Homo sapiens EPAS1 (Endothelial PAS domain-containing protein 1)

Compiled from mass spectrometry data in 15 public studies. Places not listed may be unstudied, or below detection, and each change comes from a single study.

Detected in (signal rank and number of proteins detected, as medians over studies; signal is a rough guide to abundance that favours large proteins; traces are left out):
- lymphoma cell lines: no. 4300 of 9100 (1 study)
- iPSC-derived neurons: no. 4100 of 7600 (2 studies, 2600 to 5500)
- HEK293 cells: no. 4000 of 7300 (3 studies, 3900 to 4600)
- induced pluripotent stem cells: no. 4600 of 7300 (1 study)
- Jurkat cells: no. 5000 of 8000 (2 studies, 3700 to 6300)

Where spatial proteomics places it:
- nucleus: NCI-H1568 cells
- nuclear body: HEK293 cells

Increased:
- replicative senescence vs proliferative, both treated with 8 uM Bortezomib for 4 h — human IMR90 lung fibroblasts — 1.8-fold (n=4)
- 8 uM Bortezomib (4 h) vs untreated, senescent cells — human IMR90 lung fibroblasts — quantified only in Senescent + Bortezomib (n=4)
- retinoic acid then retinoic acid plus TPA in 10% FBS for 6 days vs undifferentiated — human SH-SY5Y neuroblastoma cells — 2.1-fold (n=3)
- H2O2 (20 min) vs untreated — chromatin fraction of human U2OS cells — 1.5-fold (n=4)

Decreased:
- CB039 (24 h) vs DMSO — human HCT-116 colon cancer cells — 1.8-fold (n=4)
- CB093 (24 h) vs DMSO — human HCT-116 colon cancer cells — 1.8-fold (n=4)
- HSV-1 (MOI 0.1, 5 days) vs mock infection — human iPSC-derived (KOLF2.1J) neurons differentiated for 21 days — 3.2-fold (n=3)
- HSV-1 (MOI 1, 5 days) vs mock infection — human iPSC-derived (KOLF2.1J) neurons differentiated for 21 days — 4.3-fold (n=3)
- HSV-1 (MOI 5, 5 days) vs mock infection — human iPSC-derived (KOLF2.1J) neurons differentiated for 21 days — 3-fold (n=3)